== Equus caballus DKK3 (Dickkopf WNT signaling pathway inhibitor 3) ==

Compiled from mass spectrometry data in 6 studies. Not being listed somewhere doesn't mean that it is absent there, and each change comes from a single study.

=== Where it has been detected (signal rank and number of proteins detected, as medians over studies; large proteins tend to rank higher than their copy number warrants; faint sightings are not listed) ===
- synovial fluid [rank 110 of 670 (1 study)]
- right atrium [rank 840 of 3900 (2 studies, 450 to 1200)]
- left atrium [rank 1100 of 3100 (3 studies, 580 to 1700)]
- myofibroblasts [rank 1500 of 3200 (1 study)]
- common digital extensor tendon [rank 1700 of 3800 (1 study)]
- superficial digital flexor tendon [rank 2100 of 4600 (1 study)]
- left ventricle [rank 1700 of 2700 (1 study)]
- right ventricle [rank 2300 of 4600 (1 study)]

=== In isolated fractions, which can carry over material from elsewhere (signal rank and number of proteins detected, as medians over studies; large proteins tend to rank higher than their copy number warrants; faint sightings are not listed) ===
- co-culture, culture medium [rank 51 of 600 (1 study)]
- myofibroblasts, culture medium [rank 110 of 610 (1 study)]

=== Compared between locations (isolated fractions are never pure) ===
- deep digital flexor tendon vs common digital extensor tendon — Equus caballus — 2.3x lower (n=19)